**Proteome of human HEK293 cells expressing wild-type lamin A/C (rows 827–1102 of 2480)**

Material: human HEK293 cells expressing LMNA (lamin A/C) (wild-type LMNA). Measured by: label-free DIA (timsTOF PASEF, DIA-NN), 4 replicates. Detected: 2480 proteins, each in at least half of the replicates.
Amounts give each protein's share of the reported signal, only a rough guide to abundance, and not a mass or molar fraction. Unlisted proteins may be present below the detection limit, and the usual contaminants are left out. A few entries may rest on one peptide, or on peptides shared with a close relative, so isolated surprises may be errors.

RPL5: 200 ppm; LGALS3: 200 ppm; SPARC: 200 ppm; ALCAM: 200 ppm; USP5: 200 ppm; EMC10: 200 ppm; PSMB3: 200 ppm; IQGAP1: 200 ppm; BORCS7: 200 ppm; PDCL: 200 ppm; BBLN: 200 ppm.
NDUFA8: 200 ppm; KARS1: 200 ppm; RPS3: 200 ppm; OAT: 190 ppm; PSMC4: 190 ppm; RPSA: 190 ppm; BTBD8: 190 ppm; PKIB: 190 ppm; EIF3B: 190 ppm; MCM2: 190 ppm; DPYSL3: 190 ppm.
TUFM: 190 ppm; SEPTIN9: 190 ppm; TMEM106B: 190 ppm; SCAF1: 190 ppm; MAZ: 190 ppm; MTPN: 190 ppm; NIPSNAP1: 190 ppm; PDHB: 190 ppm; ASRGL1: 190 ppm; BEND5: 190 ppm; LTV1: 190 ppm.
RPL17: 190 ppm; TCEA1: 190 ppm; GSTP1: 190 ppm; MMP15: 190 ppm; GNA13: 190 ppm; MRFAP1: 190 ppm; PRDX5: 190 ppm; SNRPE: 190 ppm; DDB1: 180 ppm; NUP205: 180 ppm; DCTPP1: 180 ppm.
ITGA5: 180 ppm; PLXNB2: 180 ppm; KLC4: 180 ppm; RPL24: 180 ppm; RALYL: 180 ppm; CHMP2A: 180 ppm; NCAM1: 180 ppm; EIF2S1: 180 ppm; GMDS: 180 ppm; CCDC117: 180 ppm; SIKE1: 180 ppm.
PRRC2A: 180 ppm; MDC1: 180 ppm; TBCB: 180 ppm; PSMD11: 180 ppm; RSF1: 180 ppm; RPL29: 180 ppm; EEA1: 180 ppm; SHMT2: 180 ppm; AFTPH: 180 ppm; SYTL2: 180 ppm; FNBP4: 180 ppm.
GSPT1: 180 ppm; ZFAND6: 180 ppm; MPHOSPH6: 180 ppm; BOD1L1: 180 ppm; SUB1: 180 ppm; RNF13: 180 ppm; INPPL1: 180 ppm; PSMD6: 180 ppm; LAP3: 180 ppm; U2AF1: 170 ppm; DNLZ: 170 ppm.
RHOA: 170 ppm; CKM: 170 ppm; TUBB6: 170 ppm; NARS1: 170 ppm; ESF1: 170 ppm; HYOU1: 170 ppm; SLC39A10: 170 ppm; PLD3: 170 ppm; MACF1: 170 ppm; ELAVL1: 170 ppm; SMNDC1: 170 ppm.
NEO1: 170 ppm; ATP6V1A: 170 ppm; VCL: 170 ppm; FAM32A: 170 ppm; GCN1: 170 ppm; TES: 170 ppm; SRP14: 170 ppm; MRRF: 170 ppm; EIF5: 170 ppm; NFYB: 170 ppm; GOLM2: 170 ppm.
SPAG9: 170 ppm; RBM10: 170 ppm; PDRG1: 170 ppm; URI1: 170 ppm; THTPA: 170 ppm; GOLIM4: 170 ppm; ZC3H15: 170 ppm; DDX5: 170 ppm; VAMP8: 170 ppm; NMT1: 170 ppm; TUBA4B: 170 ppm.
RPS10: 170 ppm; LRRC47: 170 ppm; SLC12A2: 170 ppm; PPP2R1A: 170 ppm; FARSA: 170 ppm; RAB11B: 170 ppm; FAM168A: 170 ppm; PHF5A: 170 ppm; SEPTIN2: 170 ppm; UBL4A: 160 ppm; HAX1: 160 ppm.
LARP1: 160 ppm; INIP: 160 ppm; WASHC2A: 160 ppm; PAIP2B: 160 ppm; LAMB1: 160 ppm; FBL: 160 ppm; SNU13: 160 ppm; CEBPZ: 160 ppm; KIAA1143: 160 ppm; GLRX3: 160 ppm; GYG1: 160 ppm.
KNSTRN: 160 ppm; DNAJC7: 160 ppm; LMNB2: 160 ppm; SLC7A6OS: 160 ppm; BCAP31: 160 ppm; PRP4K: 160 ppm; KPNA2: 160 ppm; TRAFD1: 160 ppm; SPECC1L: 160 ppm; MIX23: 160 ppm; RPS14: 160 ppm.
SPINDOC: 160 ppm; SFSWAP: 160 ppm; TSR2: 160 ppm; SP1: 160 ppm; MIEN1: 160 ppm; PPIE: 160 ppm; RPL22: 160 ppm; RPS8: 160 ppm; LYRM7: 160 ppm; ARL8B: 160 ppm; LDHA: 160 ppm.
VGLL4: 160 ppm; DTYMK: 160 ppm; SPNS1: 160 ppm; TUBB2B: 160 ppm; PABPN1: 160 ppm; RNF167: 150 ppm; PKIG: 150 ppm; SKA3: 150 ppm; MRPL50: 150 ppm; MSRB3: 150 ppm; TWSG1: 150 ppm.
BCL10: 150 ppm; TMEM30A: 150 ppm; RPL7: 150 ppm; TOP1: 150 ppm; YAF2: 150 ppm; ZNF646: 150 ppm; SNRPF: 150 ppm; ANXA1: 150 ppm; EHMT2: 150 ppm; RPS5: 150 ppm; GPATCH8: 150 ppm.
ARPC3: 150 ppm; SF3A3: 150 ppm; ARFGAP2: 150 ppm; HDDC2: 150 ppm; PSMC1: 150 ppm; RPL35: 150 ppm; SNRPGP15/SNRPG: 150 ppm; TUBG1/TUBG2: 150 ppm; COPS3: 150 ppm; MAP2: 150 ppm; PALM: 150 ppm.
RPL27: 150 ppm; CTSD: 150 ppm; CAPN2: 150 ppm; RING1: 150 ppm; WDR1: 150 ppm; PNP: 150 ppm; TOM1: 150 ppm; ATG3: 150 ppm; AKT1S1: 150 ppm; EIF2B1: 150 ppm; PEA15: 150 ppm.
PKP4: 150 ppm; DCTN1: 150 ppm; NOPCHAP1: 150 ppm; KIF5B: 150 ppm; RSRC2: 150 ppm; GATD3: 150 ppm; TFAM: 150 ppm; HEXIM2: 150 ppm; TUBB2A: 150 ppm; GM2A: 140 ppm; RPEL1/RPE: 140 ppm.
VAT1: 140 ppm; ISY1: 140 ppm; SNAPIN: 140 ppm; AFDN: 140 ppm; SCAMP1: 140 ppm; MBNL1: 140 ppm; DNPH1: 140 ppm; CRELD2: 140 ppm; LCP1: 140 ppm; CSTF2T: 140 ppm; HCFC1: 140 ppm.
EPS15: 140 ppm; RPL10A: 140 ppm; PGD: 140 ppm; TARS1: 140 ppm; MPHOSPH10: 140 ppm; SDF2: 140 ppm; MRPS11: 140 ppm; AKR7A2: 140 ppm, detected in 3 of 4; CHCHD3: 140 ppm; ZNF711: 140 ppm; RELCH: 140 ppm.
SON: 140 ppm; OTUB1: 140 ppm; PPHLN1: 140 ppm; ARL3: 140 ppm; LNPEP: 140 ppm; CASP3: 140 ppm; HNRNPH3: 140 ppm; RERG: 140 ppm; G6PD: 140 ppm; LRPPRC: 140 ppm; SLC12A9: 140 ppm.
RAB5C: 140 ppm; RPL11: 140 ppm; UBAP2: 140 ppm; ATXN2L: 140 ppm; ZFYVE16: 140 ppm; RNASEH2C: 140 ppm; AAMDC: 130 ppm; TOMM34: 130 ppm; G3BP1: 130 ppm; STX16: 130 ppm; MRE11: 130 ppm, detected in 3 of 4.
CHP1: 130 ppm; CACNA2D1: 130 ppm; SLIRP: 130 ppm; TAB1: 130 ppm; CDK1: 130 ppm; RPS9: 130 ppm; TOX4: 130 ppm; HMGN1: 130 ppm; PAIP1: 130 ppm; GSTO1: 130 ppm; RAB8A: 130 ppm.
NUP50: 130 ppm; ADGRE5: 130 ppm; LLPH: 130 ppm; MAP7D1: 130 ppm; TMX1: 130 ppm; EMB: 130 ppm; MED4: 130 ppm; ANXA3: 130 ppm; RAC1: 130 ppm; ZNF148: 130 ppm; AHCY: 130 ppm.
EEF1E1: 130 ppm.